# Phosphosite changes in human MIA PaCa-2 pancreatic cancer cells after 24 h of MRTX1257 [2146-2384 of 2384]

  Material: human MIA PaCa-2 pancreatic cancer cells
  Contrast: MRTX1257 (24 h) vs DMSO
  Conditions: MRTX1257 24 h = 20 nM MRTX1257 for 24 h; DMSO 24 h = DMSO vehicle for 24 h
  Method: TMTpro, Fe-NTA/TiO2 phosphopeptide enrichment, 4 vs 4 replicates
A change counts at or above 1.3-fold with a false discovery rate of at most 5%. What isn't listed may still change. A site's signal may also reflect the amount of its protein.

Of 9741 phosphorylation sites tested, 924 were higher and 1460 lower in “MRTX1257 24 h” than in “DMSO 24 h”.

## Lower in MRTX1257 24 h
  PQBP1 S247 (Polyglutamine-binding protein 1) [O60828] — 1.4x, 4/4 agree
  YTHDF2 S39 (YTH domain-containing family protein 2) [Q9Y5A9] — 1.4x, 4/4 agree
  PHC3 S315 (Polyhomeotic-like protein 3) [Q8NDX5] — 1.4x, 4/4 agree
  CBX4 S291 (E3 SUMO-protein ligase CBX4) [O00257] — 1.4x, 4/4 agree
  ERCC6L Y949 (DNA excision repair protein ERCC-6-like) [Q2NKX8] — 1.4x, 4/4 agree
  PRR14L S437 (Protein PRR14L) [Q5THK1] — 1.4x, 4/4 agree
  SCAF1 S548 (Splicing factor, arginine/serine-rich 19) [Q9H7N4] — 1.4x, 4/4 agree
  SPTBN1 S2341 (Spectrin beta chain, non-erythrocytic 1) [Q01082] — 1.4x, 4/4 agree
  SVIL T677 (Supervillin) [O95425] — 1.4x, 4/4 agree
  TRIP12 Y1015 (E3 ubiquitin-protein ligase TRIP12) [Q14669] — 1.4x, 4/4 agree
  PHIP Y1316 (PH-interacting protein) [Q8WWQ0] — 1.4x, 4/4 agree
  SH3BP2 S444 (SH3 domain-binding protein 2) [P78314] — 1.4x, 4/4 agree
  RERE S642 (Arginine-glutamic acid dipeptide repeats protein) [Q9P2R6] — 1.4x, 4/4 agree
  MECP2 S229 (Methyl-CpG-binding protein 2) [P51608] — 1.4x, 4/4 agree
  RRM2B S20 (Ribonucleoside-diphosphate reductase subunit M2 B) [Q7LG56] — 1.4x, 4/4 agree
  RAE1 S209 (mRNA export factor RAE1) [P78406] — 1.4x, 4/4 agree
  TLK2 S99 (Serine/threonine-protein kinase tousled-like 2) [Q86UE8] — 1.4x, 4/4 agree
  PRRC2C S2105 (Protein PRRC2C) [Q9Y520] — 1.4x, 4/4 agree
  AHNAK S41 (Neuroblast differentiation-associated protein AHNAK) [Q09666] — 1.4x, 4/4 agree
  SATB1 S633 (DNA-binding protein SATB1) [Q01826] — 1.4x, 4/4 agree
  JPT1 S131 (Jupiter microtubule associated homolog 1) [Q9UK76] — 1.4x, 4/4 agree
  SLC12A7 S50 (Solute carrier family 12 member 7) [Q9Y666] — 1.4x, 4/4 agree
  FLNB S1505 (Filamin-B) [O75369] — 1.4x, 4/4 agree
  SORBS3 S373 (Vinexin) [O60504] — 1.4x, 4/4 agree
  PHF14 S835 (PHD finger protein 14) [O94880] — 1.4x, 4/4 agree
  ELP1 S471 (Elongator complex protein 1) [O95163] — 1.4x, 4/4 agree
  PPP6R3 S853 (Serine/threonine-protein phosphatase 6 regulatory subunit 3) [Q5H9R7] — 1.4x, 4/4 agree
  DTX3L S3 (E3 ubiquitin-protein ligase DTX3L) [Q8TDB6] — 1.4x, 4/4 agree
  SRFBP1 S264 (Serum response factor-binding protein 1) [Q8NEF9] — 1.4x, 4/4 agree
  HAUS6 S908 (HAUS augmin-like complex subunit 6) [Q7Z4H7] — 1.4x, 4/4 agree
  TPR T2137 (Nucleoprotein TPR) [P12270] — 1.4x, 4/4 agree
  BCAR3 S182 (Breast cancer anti-estrogen resistance protein 3) [O75815] — 1.4x, 4/4 agree
  BRCA1 S114 (Breast cancer type 1 susceptibility protein) [P38398] — 1.4x, 4/4 agree
  ZC3H13 S1366 (Zinc finger CCCH domain-containing protein 13) [Q5T200] — 1.4x, 4/4 agree
  PRDM8 S375 (PR domain zinc finger protein 8) [Q9NQV8] — 1.4x, 4/4 agree
  CEP170 S958 (Centrosomal protein of 170 kDa) [Q5SW79] — 1.4x, 4/4 agree
  AKAP13 S2709 (A-kinase anchor protein 13) [Q12802] — 1.4x, 4/4 agree
  TRIP12 S1016 (E3 ubiquitin-protein ligase TRIP12) [Q14669] — 1.4x, 4/4 agree
  NUMA1 T2055 (Nuclear mitotic apparatus protein 1) [Q14980] — 1.4x, 4/4 agree
  SIPA1L3 S158 (Signal-induced proliferation-associated 1-like protein 3) [O60292] — 1.4x, 4/4 agree
  MLF2 S217 (Myeloid leukemia factor 2) [Q15773] — 1.4x, 4/4 agree
  CHEK1 S286 (Serine/threonine-protein kinase Chk1) [O14757] — 1.4x, 4/4 agree
  GPRIN1 S165 (G protein-regulated inducer of neurite outgrowth 1) [Q7Z2K8] — 1.4x, 4/4 agree
  KIAA1671 S1019 (Uncharacterized protein KIAA1671) [Q9BY89] — 1.4x, 4/4 agree
  PHF14 S302 (PHD finger protein 14) [O94880] — 1.4x, 4/4 agree
  MAP4 S636 (Microtubule-associated protein 4) [P27816] — 1.4x, 4/4 agree
  MORC3 S560 (MORC family CW-type zinc finger protein 3) [Q14149] — 1.4x, 4/4 agree
  PCM1 T79 (Pericentriolar material 1 protein) [Q15154] — 1.4x, 4/4 agree
  CCDC93 S305 (Coiled-coil domain-containing protein 93) [Q567U6] — 1.4x, 4/4 agree
  ERRFI1 S251 (ERBB receptor feedback inhibitor 1) [Q9UJM3] — 1.4x, 4/4 agree
  NUP153 S257 (Nuclear pore complex protein Nup153) [P49790] — 1.4x, 4/4 agree
  ZNF644 S1000 (Zinc finger protein 644) [Q9H582] — 1.4x, 4/4 agree
  AHCTF1 S528 (Protein ELYS) [Q8WYP5] — 1.4x, 4/4 agree
  RUNX1 S21 (Runt-related transcription factor 1) [Q01196] — 1.4x, 4/4 agree
  WIZ S1480 (Protein Wiz) [O95785] — 1.4x, 4/4 agree
  RAB11FIP1 S529 (Rab11 family-interacting protein 1) [Q6WKZ4] — 1.4x, 4/4 agree
  RSRC2 S104 (Arginine/serine-rich coiled-coil protein 2) [Q7L4I2] — 1.4x, 4/4 agree
  PPP1R18 S368 (Phostensin) [Q6NYC8] — 1.4x, 4/4 agree
  USP6NL S595 (USP6 N-terminal-like protein) [Q92738] — 1.4x, 4/4 agree
  RBL2 S672 (Retinoblastoma-like protein 2) [Q08999] — 1.4x, 4/4 agree
  MICAL3 T684 ([F-actin]-monooxygenase MICAL3) [Q7RTP6] — 1.4x, 4/4 agree
  XRN2 S448 (5'-3' exoribonuclease 2) [Q9H0D6] — 1.4x, 4/4 agree
  WDHD1 S868 (WD repeat and HMG-box DNA-binding protein 1) [O75717] — 1.4x, 4/4 agree
  NAB1 S328 (NGFI-A-binding protein 1) [Q13506] — 1.4x, 4/4 agree
  GPRIN1 T120 (G protein-regulated inducer of neurite outgrowth 1) [Q7Z2K8] — 1.4x, 4/4 agree
  PCBP2 S173 (Poly(rC)-binding protein 2) [Q15366] — 1.4x, 4/4 agree
  PSD3 S748 (PH and SEC7 domain-containing protein 3) [Q9NYI0] — 1.4x, 4/4 agree
  CDR2L S167 (Cerebellar degeneration-related protein 2-like) [Q86X02] — 1.4x, 4/4 agree
  KLC2 S445 (Kinesin light chain 2) [Q9H0B6] — 1.4x, 4/4 agree
  MED26 S373 (Mediator of RNA polymerase II transcription subunit 26) [O95402] — 1.4x, 4/4 agree
  NIBAN2 S692 (Protein Niban 2) [Q96TA1] — 1.4x, 4/4 agree
  SRRT S26 (Serrate RNA effector molecule homolog) [Q9BXP5] — 1.4x, 4/4 agree
  CDC25B S375 (M-phase inducer phosphatase 2) [P30305] — 1.4x, 4/4 agree
  NES S680 (Nestin) [P48681] — 1.4x, 4/4 agree
  SLAIN2 S48 (SLAIN motif-containing protein 2) [Q9P270] — 1.4x, 4/4 agree
  CDC42EP4 S322 (Cdc42 effector protein 4) [Q9H3Q1] — 1.4x, 4/4 agree
  RILPL1 T345 (RILP-like protein 1) [Q5EBL4] — 1.4x, 4/4 agree
  RPL18 T158 (Large ribosomal subunit protein eL18) [Q07020] — 1.4x, 4/4 agree
  PPP1CA T320 (Serine/threonine-protein phosphatase PP1-alpha catalytic subunit) [P62136] — 1.4x, 4/4 agree
  CHD1 S1683 (Chromodomain-helicase-DNA-binding protein 1) [O14646] — 1.4x, 4/4 agree
  RRP8 S223 (Ribosomal RNA-processing protein 8) [O43159] — 1.4x, 4/4 agree
  MACROH2A2 S129 (Core histone macro-H2A.2) [Q9P0M6] — 1.4x, 4/4 agree
  EEF1D S133 (Elongation factor 1-delta) [P29692] — 1.4x, 4/4 agree
  FBRS S448 (Probable fibrosin-1) [Q9HAH7] — 1.4x, 4/4 agree
  ATXN2 S889 (Ataxin-2) [Q99700] — 1.4x, 4/4 agree
  C19orf47 S306 (Uncharacterized protein C19orf47) [Q8N9M1] — 1.4x, 4/4 agree
  LIMA1 S698 (LIM domain and actin-binding protein 1) [Q9UHB6] — 1.4x, 4/4 agree
  TAF12 T43 (Transcription initiation factor TFIID subunit 12) [Q16514] — 1.4x, 4/4 agree
  MELK S356 (Maternal embryonic leucine zipper kinase) [Q14680] — 1.4x, 4/4 agree
  GATAD2A T189 (Transcriptional repressor p66-alpha) [Q86YP4] — 1.4x, 4/4 agree
  NKAPD1 S137 (Uncharacterized protein NKAPD1) [Q6ZUT1] — 1.4x, 4/4 agree
  ATRX S313 (Transcriptional regulator ATRX) [P46100] — 1.4x, 4/4 agree
  MAP7D1 S446 (MAP7 domain-containing protein 1) [Q3KQU3] — 1.4x, 4/4 agree
  SRRM2 T1492 (Serine/arginine repetitive matrix protein 2) [Q9UQ35] — 1.4x, 4/4 agree
  PAPOLA T544 (Poly(A) polymerase alpha) [P51003] — 1.4x, 4/4 agree
  PRRC2C S926 (Protein PRRC2C) [Q9Y520] — 1.4x, 4/4 agree
  NF1 S2597 (Neurofibromin) [P21359] — 1.3x, 4/4 agree
  NUMA1 S1769 (Nuclear mitotic apparatus protein 1) [Q14980] — 1.3x, 4/4 agree
  PPP1R14B S32 (Protein phosphatase 1 regulatory subunit 14B) [Q96C90] — 1.3x, 4/4 agree
  CPAP S469 (Centrosomal P4.1-associated protein) [Q9HC77] — 1.3x, 4/4 agree
  ASPM S3387 (Abnormal spindle-like microcephaly-associated protein) [Q8IZT6] — 1.3x, 4/4 agree
  ANAPC1 S377 (Anaphase-promoting complex subunit 1) [Q9H1A4] — 1.3x, 4/4 agree
  BEGAIN S563 (Brain-enriched guanylate kinase-associated protein) [Q9BUH8] — 1.3x, 4/4 agree
  TCF20 S31 (Transcription factor 20) [Q9UGU0] — 1.3x, 4/4 agree
  ZBTB21 S1003 (Zinc finger and BTB domain-containing protein 21) [Q9ULJ3] — 1.3x, 4/4 agree
  TACC3 S25 (Transforming acidic coiled-coil-containing protein 3) [Q9Y6A5] — 1.3x, 4/4 agree
  LIMA1 S490 (LIM domain and actin-binding protein 1) [Q9UHB6] — 1.3x, 4/4 agree
  ZNF318 S527 (Zinc finger protein 318) [Q5VUA4] — 1.3x, 4/4 agree
  NSMCE3 S64 (Non-structural maintenance of chromosomes element 3 homolog) [Q96MG7] — 1.3x, 4/4 agree
  GRB10 S104 (Growth factor receptor-bound protein 10) [Q13322] — 1.3x, 4/4 agree
  KAT7 S273 (Histone acetyltransferase KAT7) [O95251] — 1.3x, 4/4 agree
  SRSF9 S189 (Serine/arginine-rich splicing factor 9) [Q13242] — 1.3x, 4/4 agree
  CHTF18 S64 (Chromosome transmission fidelity protein 18 homolog) [Q8WVB6] — 1.3x, 4/4 agree
  NR2C2 S46 (Nuclear receptor subfamily 2 group C member 2) [P49116] — 1.3x, 4/4 agree
  CBX3 S93 (Chromobox protein homolog 3) [Q13185] — 1.3x, 4/4 agree
  MCM3 T713 (DNA replication licensing factor MCM3) [P25205] — 1.3x, 4/4 agree
  N4BP1 S226 (NEDD4-binding protein 1) [O75113] — 1.3x, 4/4 agree
  NSD3 S561 (Histone-lysine N-methyltransferase NSD3) [Q9BZ95] — 1.3x, 4/4 agree
  RANBP2 T1644 (E3 SUMO-protein ligase RanBP2) [P49792] — 1.3x, 4/4 agree
  ZDHHC5 S694 (Palmitoyltransferase ZDHHC5) [Q9C0B5] — 1.3x, 4/4 agree
  PJA2 S309 (E3 ubiquitin-protein ligase Praja-2) [O43164] — 1.3x, 4/4 agree
  DNAAF2 T703 (Protein kintoun) [Q9NVR5] — 1.3x, 4/4 agree
  CDCA8 S219 (Borealin) [Q53HL2] — 1.3x, 4/4 agree
  LARP4B S736 (La-related protein 4B) [Q92615] — 1.3x, 4/4 agree
  CHTOP T33 (Chromatin target of PRMT1 protein) [Q9Y3Y2] — 1.3x, 4/4 agree
  PCM1 S1231 (Pericentriolar material 1 protein) [Q15154] — 1.3x, 4/4 agree
  MED26 S361 (Mediator of RNA polymerase II transcription subunit 26) [O95402] — 1.3x, 4/4 agree
  ATG2A S1327 (Autophagy-related protein 2 homolog A) [Q2TAZ0] — 1.3x, 4/4 agree
  EIF3F S258 (Eukaryotic translation initiation factor 3 subunit F) [O00303] — 1.3x, 4/4 agree
  KATNA1 S109 (Katanin p60 ATPase-containing subunit A1) [O75449] — 1.3x, 4/4 agree
  SRRM2 S1112 (Serine/arginine repetitive matrix protein 2) [Q9UQ35] — 1.3x, 4/4 agree
  MKI67 S2588 (Proliferation marker protein Ki-67) [P46013] — 1.3x, 4/4 agree
  YBX1 S165 (Y-box-binding protein 1) [P67809] — 1.3x, 4/4 agree
  KLF16 S109 (Krueppel-like factor 16) [Q9BXK1] — 1.3x, 4/4 agree
  DUS2 S445 (tRNA-dihydrouridine(20) synthase [NAD(P)+]-like) [Q9NX74] — 1.3x, 4/4 agree
  CCDC9B S392 (Coiled-coil domain-containing protein 9B) [Q6ZUT6] — 1.3x, 4/4 agree
  ZNF574 S164 (Zinc finger protein 574) [Q6ZN55] — 1.3x, 4/4 agree
  TIPIN T244 (TIMELESS-interacting protein) [Q9BVW5] — 1.3x, 4/4 agree
  MRTFA S511 (Myocardin-related transcription factor A) [Q969V6] — 1.3x, 4/4 agree
  DNMT1 S714 (DNA (cytosine-5)-methyltransferase 1) [P26358] — 1.3x, 4/4 agree
  AKAP11 S133 (A-kinase anchor protein 11) [Q9UKA4] — 1.3x, 4/4 agree
  GTPBP4 S558 (GTP-binding protein 4) [Q9BZE4] — 1.3x, 4/4 agree
  SRC S75 (Proto-oncogene tyrosine-protein kinase Src) [P12931] — 1.3x, 4/4 agree
  RBM42 S135 (RNA-binding protein 42) [Q9BTD8] — 1.3x, 4/4 agree
  TOP2A S1213 (DNA topoisomerase 2-alpha) [P11388] — 1.3x, 4/4 agree
  INCENP S421 (Inner centromere protein) [Q9NQS7] — 1.3x, 4/4 agree
  NCOR2 S956 (Nuclear receptor corepressor 2) [Q9Y618] — 1.3x, 4/4 agree
  SMNDC1 S201 (Survival of motor neuron-related-splicing factor 30) [O75940] — 1.3x, 4/4 agree
  IRF2BP1 S186 (Interferon regulatory factor 2-binding protein 1) [Q8IU81] — 1.3x, 4/4 agree
  THOC2 T1289 (THO complex subunit 2) [Q8NI27] — 1.3x, 4/4 agree
  EIF4B S219 (Eukaryotic translation initiation factor 4B) [P23588] — 1.3x, 4/4 agree
  MGA Y921 (MAX gene-associated protein) [Q8IWI9] — 1.3x, 4/4 agree
  BOD1L1 S2973 (Biorientation of chromosomes in cell division protein 1-like 1) [Q8NFC6] — 1.3x, 4/4 agree
  DONSON S9 (Protein downstream neighbor of Son) [Q9NYP3] — 1.3x, 4/4 agree
  TP53BP1 S1430 (TP53-binding protein 1) [Q12888] — 1.3x, 4/4 agree
  GPATCH2L S447 (G patch domain-containing protein 2-like) [Q9NWQ4] — 1.3x, 4/4 agree
  PRPF38A S216 (Pre-mRNA-splicing factor 38A) [Q8NAV1] — 1.3x, 4/4 agree
  SPEN S2120 (Msx2-interacting protein) [Q96T58] — 1.3x, 4/4 agree
  NIFK T238 (MKI67 FHA domain-interacting nucleolar phosphoprotein) [Q9BYG3] — 1.3x, 4/4 agree
  YEATS2 S447 (YEATS domain-containing protein 2) [Q9ULM3] — 1.3x, 4/4 agree
  CAMSAP1 S1052 (Calmodulin-regulated spectrin-associated protein 1) [Q5T5Y3] — 1.3x, 4/4 agree
  ZFR S1054 (Zinc finger RNA-binding protein) [Q96KR1] — 1.3x, 4/4 agree
  RAD18 S471 (E3 ubiquitin-protein ligase RAD18) [Q9NS91] — 1.3x, 4/4 agree
  NCBP3 S415 (Nuclear cap-binding protein subunit 3) [Q53F19] — 1.3x, 4/4 agree
  MIA3 S1906 (Transport and Golgi organization protein 1 homolog) [Q5JRA6] — 1.3x, 4/4 agree
  ATG2B S1743 (Autophagy-related protein 2 homolog B) [Q96BY7] — 1.3x, 4/4 agree
  ICE1 S925 (Little elongation complex subunit 1) [Q9Y2F5] — 1.3x, 4/4 agree
  EIF4G2 S395 (Eukaryotic translation initiation factor 4 gamma 2) [P78344] — 1.3x, 4/4 agree
  CCP110 S170 (Centriolar coiled-coil protein of 110 kDa) [O43303] — 1.3x, 4/4 agree
  SUN1 S48 (SUN domain-containing protein 1) [O94901] — 1.3x, 4/4 agree
  CTTN S418 (Src substrate cortactin) [Q14247] — 1.3x, 4/4 agree
  RAB3IL1 S179 (Guanine nucleotide exchange factor for Rab-3A) [Q8TBN0] — 1.3x, 4/4 agree
  KRR1 S3 (KRR1 small subunit processome component homolog) [Q13601] — 1.3x, 4/4 agree
  ABCF1 S22 (ATP-binding cassette sub-family F member 1) [Q8NE71] — 1.3x, 4/4 agree
  INTS1 S1318 (Integrator complex subunit 1) [Q8N201] — 1.3x, 4/4 agree
  PDCD11 S1360 (Protein RRP5 homolog) [Q14690] — 1.3x, 4/4 agree
  PRPF40A T373 (Pre-mRNA-processing factor 40 homolog A) [O75400] — 1.3x, 4/4 agree
  PRRC2C S187 (Protein PRRC2C) [Q9Y520] — 1.3x, 4/4 agree
  TROAP S334 (Tastin) [Q12815] — 1.3x, 4/4 agree
  UBAP2L S453 (Ubiquitin-associated protein 2-like) [Q14157] — 1.3x, 4/4 agree
  FANCM S34 (Fanconi anemia group M protein) [Q8IYD8] — 1.3x, 4/4 agree
  ARHGAP27 S633 (Rho GTPase-activating protein 27) [Q6ZUM4] — 1.3x, 4/4 agree
  ARHGAP1 S51 (Rho GTPase-activating protein 1) [Q07960] — 1.3x, 4/4 agree
  TNS3 T632 (Tensin-3) [Q68CZ2] — 1.3x, 4/4 agree
  FAM193A S383 (Protein FAM193A) [P78312] — 1.3x, 4/4 agree
  LRWD1 S259 (Leucine-rich repeat and WD repeat-containing protein 1) [Q9UFC0] — 1.3x, 4/4 agree
  ANKRD11 S505 (Ankyrin repeat domain-containing protein 11) [Q6UB99] — 1.3x, 4/4 agree
  WDR74 T383 (WD repeat-containing protein 74) [Q6RFH5] — 1.3x, 4/4 agree
  ZC3H4 S908 (Zinc finger CCCH domain-containing protein 4) [Q9UPT8] — 1.3x, 4/4 agree
  ECT2 T444 (Protein ECT2) [Q9H8V3] — 1.3x, 4/4 agree
  CHAMP1 S459 (Chromosome alignment-maintaining phosphoprotein 1) [Q96JM3] — 1.3x, 4/4 agree
  NSUN5P2 T258 (Putative methyltransferase NSUN5C) [Q63ZY6] — 1.3x, 4/4 agree
  PRAG1 S745 (Inactive tyrosine-protein kinase PRAG1) [Q86YV5] — 1.3x, 4/4 agree
  NOP2 T195 (28S rRNA (cytosine(4447)-C(5))-methyltransferase) [P46087] — 1.3x, 4/4 agree
  EFHD2 S74 (EF-hand domain-containing protein D2) [Q96C19] — 1.3x, 4/4 agree
  HDLBP S756 (Vigilin) [Q00341] — 1.3x, 4/4 agree
  WDR62 S1348 (WD repeat-containing protein 62) [O43379] — 1.3x, 4/4 agree
  TOPBP1 S805 (DNA topoisomerase 2-binding protein 1) [Q92547] — 1.3x, 4/4 agree
  EEF1B2 S106 (Elongation factor 1-beta) [P24534] — 1.3x, 4/4 agree
  STRN S376 (Striatin) [O43815] — 1.3x, 4/4 agree
  EML4 S176 (Echinoderm microtubule-associated protein-like 4) [Q9HC35] — 1.3x, 4/4 agree
  DAB2IP S702 (Disabled homolog 2-interacting protein) [Q5VWQ8] — 1.3x, 4/4 agree
  ZC3HC1 S395 (Zinc finger C3HC-type protein 1) [Q86WB0] — 1.3x, 4/4 agree
  CHD1 S89 (Chromodomain-helicase-DNA-binding protein 1) [O14646] — 1.3x, 4/4 agree
  TCOF1 T1110 (Treacle protein) [Q13428] — 1.3x, 4/4 agree
  SKA3 S119 (Spindle and kinetochore-associated protein 3) [Q8IX90] — 1.3x, 4/4 agree
  SHROOM3 T1012 (Protein Shroom3) [Q8TF72] — 1.3x, 4/4 agree
  AHCTF1 S1944 (Protein ELYS) [Q8WYP5] — 1.3x, 4/4 agree
  ZNF148 S412 (Zinc finger protein 148) [Q9UQR1] — 1.3x, 4/4 agree
  GAPVD1 S1019 (GTPase-activating protein and VPS9 domain-containing protein 1) [Q14C86] — 1.3x, 4/4 agree
  EHBP1L1 S310 (EH domain-binding protein 1-like protein 1) [Q8N3D4] — 1.3x, 4/4 agree
  CAST S243 (Calpastatin) [P20810] — 1.3x, 4/4 agree
  NFIX T267 (Nuclear factor 1 X-type) [Q14938] — 1.3x, 4/4 agree
  CHAMP1 S355 (Chromosome alignment-maintaining phosphoprotein 1) [Q96JM3] — 1.3x, 4/4 agree
  CDC27 S387 (Cell division cycle protein 27 homolog) [P30260] — 1.3x, 4/4 agree
  FAM110A S189 (Protein FAM110A) [Q9BQ89] — 1.3x, 4/4 agree
  TCF20 S1322 (Transcription factor 20) [Q9UGU0] — 1.3x, 4/4 agree
  IRF2BP2 S460 (Interferon regulatory factor 2-binding protein 2) [Q7Z5L9] — 1.3x, 4/4 agree
  REPIN1 S27 (DNA-binding protein REPIN1) [Q9BWE0] — 1.3x, 4/4 agree
  CHAMP1 S184 (Chromosome alignment-maintaining phosphoprotein 1) [Q96JM3] — 1.3x, 4/4 agree
  SUPT6H T619 (Transcription elongation factor SPT6) [Q7KZ85] — 1.3x, 4/4 agree
  SRRM2 T1531 (Serine/arginine repetitive matrix protein 2) [Q9UQ35] — 1.3x, 4/4 agree
  PKP3 S238 (Plakophilin-3) [Q9Y446] — 1.3x, 4/4 agree
  RACGAP1 S203 (Rac GTPase-activating protein 1) [Q9H0H5] — 1.3x, 4/4 agree
  ATR S435 (Serine/threonine-protein kinase ATR) [Q13535] — 1.3x, 4/4 agree
  ZC3H13 S1364 (Zinc finger CCCH domain-containing protein 13) [Q5T200] — 1.3x, 4/4 agree
  HDGFL2 S420 (Hepatoma-derived growth factor-related protein 2) [Q7Z4V5] — 1.3x, 4/4 agree
  NDC1 T414 (Nucleoporin NDC1) [Q9BTX1] — 1.3x, 4/4 agree
  MARCKSL1 T14 (MARCKS-related protein) [P49006] — 1.3x, 4/4 agree
  USP15 S229 (Ubiquitin carboxyl-terminal hydrolase 15) [Q9Y4E8] — 1.3x, 4/4 agree
  NELFA T277 (Negative elongation factor A) [Q9H3P2] — 1.3x, 4/4 agree
  SRRM2 S1188 (Serine/arginine repetitive matrix protein 2) [Q9UQ35] — 1.3x, 4/4 agree
  TASOR2 S685 (Protein TASOR 2) [Q5VWN6] — 1.3x, 4/4 agree
  LIG1 S76 (DNA ligase 1) [P18858] — 1.3x, 4/4 agree
  ERCC6L S971 (DNA excision repair protein ERCC-6-like) [Q2NKX8] — 1.3x, 4/4 agree
  KMT2D T2240 (Histone-lysine N-methyltransferase 2D) [O14686] — 1.3x, 4/4 agree
  HSPH1 S557 (Heat shock protein 105 kDa) [Q92598] — 1.3x, 4/4 agree
  TCOF1 S1111 (Treacle protein) [Q13428] — 1.3x, 4/4 agree
  TGS1 S578 (Trimethylguanosine synthase) [Q96RS0] — 1.3x, 4/4 agree